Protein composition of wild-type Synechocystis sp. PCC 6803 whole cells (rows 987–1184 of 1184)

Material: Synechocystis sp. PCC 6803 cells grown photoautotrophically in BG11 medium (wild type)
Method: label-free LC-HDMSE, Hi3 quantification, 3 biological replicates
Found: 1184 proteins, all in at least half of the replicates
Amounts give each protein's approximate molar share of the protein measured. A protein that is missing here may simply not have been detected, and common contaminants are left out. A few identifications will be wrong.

gene_name	description	amount (ppm)
mutT	Mutator MutT protein	48
sll0759	ABC transporter	48
slr0930	Slr0930 protein	48
slr1537	Slr1537 protein	48
ycf45	Ycf45 protein	47
sll0149	Sll0149 protein	47
slr0065	Slr0065 protein	47
pyrC'	Probable dihydroorotase-like protein	47
slr8015	ParA family plasmid partitioning protein	46
sll0447	Sll0447 protein	46
rfbU	Mannosyltransferase B	46
slr1579	Slr1579 protein	46
sll1273	Sll1273 protein	46
slr1098	Slr1098 protein	46
slr1102	Slr1102 protein	46
slr0601	Slr0601 protein	45
mgtE	Magnesium transporter MgtE	45
ssr2781	Ssr2781 protein	45
cefD	Isopenicillin N epimerase	45
sll1466	Sll1466 protein	45
livF	High-affinity branched-chain amino acid transport ATP-binding protein BraG	45
sll1550	Sll1550 protein	44
sll5128	Uncharacterized protein	44
slr0106	Slr0106 protein	44
sll0493	Sll0493 protein	44
sll1334	Sll1334 protein	44
trmFO	Methylenetetrahydrofolate--tRNA-(uracil-5-)-methyltransferase TrmFO	44
sll5059	Two-component response regulator	44
slr1173	Slr1173 protein	44
slr2131	Cation or drug efflux system protein	44
slr1259	Slr1259 protein	43
sll1004	Sll1004 protein	43
polA	DNA polymerase I	43
ccsA	Cytochrome c biogenesis protein CcsA	43
aroK	Shikimate kinase	42
slr1507	Slr1507 protein	42
slr1066	Slr1066 protein	42
lytR	Membrane bound protein LytR	42
ispE	4-diphosphocytidyl-2-C-methyl-D-erythritol kinase	42
thiE	Thiamine-phosphate synthase	41
ctpB	Carboxyl-terminal protease	41
slr2123	D-isomer specific 2-hydroxyacid dehydrogenase family	41
ppx	Exopolyphosphatase	41
sll1634	Sll1634 protein	41
slr6095	Slr6095 protein	40
slr1378	Slr1378 protein	40
sll1371	Catabolite gene activator protein	39
slr1166	Slr1166 protein	39
anmK	Anhydro-N-acetylmuramic acid kinase	39
slr1444	Slr1444 protein	39
dtd3	D-aminoacyl-tRNA deacylase	39
kaiC1	Circadian clock oscillator protein KaiC 1	39
slr1535	Slr1535 protein	39
sll0008	Sll0008 protein	39
slr1971	Slr1971 protein	38
rpoD	RNA polymerase sigma factor	38
sll0606	Sll0606 protein	38
slr0938	Slr0938 protein	38
lytB	Amidase enhancer	38
slr0755	Slr0755 protein	38
sll0615	GDT1-like protein sll0615	38
deoC	Deoxyribose-phosphate aldolase	38
rfbA	Glucose-1-phosphate thymidylyltransferase	38
sll5075	Sll5075 protein	38
sll1895	Uncharacterized protein sll1895	37
phoA	Alkaline phosphatase	37
slr1768	Slr1768 protein	37
cpcF	Phycocyanin alpha phycocyanobilin lyase CpcF	36
ccmN	Carboxysome assembly protein CcmN	36
cbiT	Precorrin decarbocylase	36
sll1459	Putative 5'-nucleotidase alr3139	36
sll1927	ABC transporter	36
spkB	Serine/threonine-protein kinase B	36
slr5126	Uncharacterized protein	36
slr1657	PleD gene product	35
slr0443	Slr0443 protein	35
slr0484	Sensory transduction histidine kinase	35
pyk1	Pyruvate kinase 1	35
aroE	Shikimate dehydrogenase (NADP(+))	35
sll0414	Sll0414 protein	35
slr1409	WD repeat-containing protein slr1409	35
prmA	Ribosomal protein L11 methyltransferase	35
preA	Prenyl transferase	35
slr5127	Uncharacterized protein	34
sll0034	Sll0034 protein	34
slr1628	Slr1628 protein	34
slr1661	Slr1661 protein	34
sll1950	Sll1950 protein	33
slr0251	ABC transporter	33
sll0169	Sll0169 protein	33
slr2141	Methylenetetrahydrofolate reductase	33
sll0912	ABC transporter	33
sll1293	Sll1293 protein	32
sll0981	Sll0981 protein	32
slr1260	Slr1260 protein	32
slr0007	Slr0007 protein	32
ccmP	Carboxysome shell protein CcmP	32
slr0516	Uncharacterized protein slr0516	32
morR	MorR protein	32
sll0036	Uncharacterized protein sll0036	31
slr2048	Slr2048 protein	31
rpaA	DNA-binding dual master transcriptional regulator RpaA	31
rffM	UDP-N-acetyl-D-mannosaminuronic acid transferase	31
sll7062	CRISPR system ring nuclease SSO1393-like domain-containing protein	30
slr2004	Slr2004 protein	30
proB	Glutamate 5-kinase	30
slr2047	PhoH-like protein	30
slr0658	Slr0658 protein	30
fumC	Fumarate hydratase class II	30
malK	Cytoplasmic membrane protein for maltose uptake	30
sll1693	Sll1693 protein	30
slr0937	Slr0937 protein	30
sll1541	Apocarotenoid-15,15'-oxygenase	29
slr1208	Short-chain alcohol dehydrogenase family	29
slr0806	Slr0806 protein	29
sll1217	Sll1217 protein	28
slr1880	Slr1880 protein	28
gdmH	Guanidine hydrolase	28
slr0380	Slr0380 protein	28
sll1291	PatA subfamily	27
uvrB	UvrABC system protein B	27
ssr1527	Ssr1527 protein	27
sll1481	Sll1481 protein	27
slr1063	Slr1063 protein	27
slr7094	Slr7094 protein	26
sll1315	Sll1315 protein	26
mrcA	Penicillin-binding protein 1B	26
slr0723	Slr0723 protein	26
obg	GTPase Obg	26
dacB	D-alanyl-D-alanine carboxypeptidase	26
slr1788	Slr1788 protein	26
slr0782	L-amino acid dehydrogenase	26
slr6042	Slr6042 protein	26
mutS	DNA mismatch repair protein MutS	25
sll0441	Sll0441 protein	25
sll0672	Cation-transporting ATPase E1-E2 ATPase	25
slr1143	Slr1143 protein	24
sll0254	Sll0254 protein	24
sll1378	Sll1378 protein	23
slr1076	Slr1076 protein	23
slr1721	Slr1721 protein	23
rsmG	Ribosomal RNA small subunit methyltransferase G	23
queA	S-adenosylmethionine:tRNA ribosyltransferase-isomerase	23
sll6055	Sll6055 protein	23
slr1534	Putative carboxypeptidase slr1534	22
sll0325	Sll0325 protein	22
era	GTPase Era	22
rimO	Ribosomal protein uS12 methylthiotransferase RimO	22
slr0948	Slr0948 protein	21
sll1699	Extracellular solute-binding protein	21
sll1697	Thylakoid-associated protein sll1697	21
sll1951	S-layer protein	21
cpcE	Phycocyanobilin lyase subunit alpha	20
coaE	Dephospho-CoA kinase	20
ligA	DNA ligase	20
sll5079	Sll5079 protein	20
sll1764	Sll1764 protein	19
slr6110	Slr6110 protein	19
sll1473	Sll1473 protein	18
mltA	Membrane-bound lytic transglycosylase A	18
sll1258	Sll1258 protein	18
sll0659	Sll0659 protein	18
sll1271	Sll1271 protein	18
slr1597	Slr1597 protein	17
galE	UDP-glucose-4-epimerase	17
cbiX	Sirohydrochlorin cobaltochelatase	17
slr7012	Slr7012 protein	16
sll0501	Uncharacterized glycosyltransferase sll0501	16
mutM	Formamidopyrimidine-DNA glycosylase	16
ycf22	Ycf22 protein	16
slr1263	Slr1263 protein	16
sll1290	Uncharacterized ribonuclease sll1290	15
stpA	Glucosylglycerol-phosphate phosphatase	15
slr1431	Slr1431 protein	15
sll8007	DUF5615 domain-containing protein	15
hoxF	Hydrogenase subunit	15
uvrA	UvrABC system protein A	15
prfB	Peptide chain release factor 2	14
nadA	Quinolinate synthase	14
sll1624	Regulatory components of sensory transduction system	14
slr6096	Slr6096 protein	14
rfbC	dTDP-4-dehydrorhamnose 3_5-epimerase	14
glcD	Glycolate oxidase subunit GlcD	14
slr1762	Slr1762 protein	14
slr0765	Slr0765 protein	14
sll1495	Sll1495 protein	14
sll0761	Sll0761 protein	14
slr0236	Slr0236 protein	13
menG	2-phytyl-1,4-naphtoquinone methyltransferase	12
rfbG	CDP-glucose-4_6-dehydratase	11
sll8049	Type I site-specific deoxyribonuclease chain R	11
nlpD	Lipoprotein NlpD	8.9
lpxC	UDP-3-O-acyl-N-acetylglucosamine deacetylase	8.4
slr1301	Slr1301 protein	8.4
murI	Glutamate racemase	8.2
ycf35	Ycf35	6.6
gtr	Glucose transport protein	5.7
slr0689	Slr0689 protein	4.7